== Oryza sativa OsI_001009 Salt stress root protein RS1 [A2WMG6] ==

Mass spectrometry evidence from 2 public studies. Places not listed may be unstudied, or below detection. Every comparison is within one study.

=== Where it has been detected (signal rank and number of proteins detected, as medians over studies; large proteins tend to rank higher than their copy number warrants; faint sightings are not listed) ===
- leaf | rank 4600 of 10000 (1 study)

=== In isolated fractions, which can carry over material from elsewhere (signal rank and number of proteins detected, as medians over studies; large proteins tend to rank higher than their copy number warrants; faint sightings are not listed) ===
- leaf, plasma membrane | rank 130 of 2000 (1 study)
- etiolated seedling, plasma membrane | rank 200 of 1500 (1 study)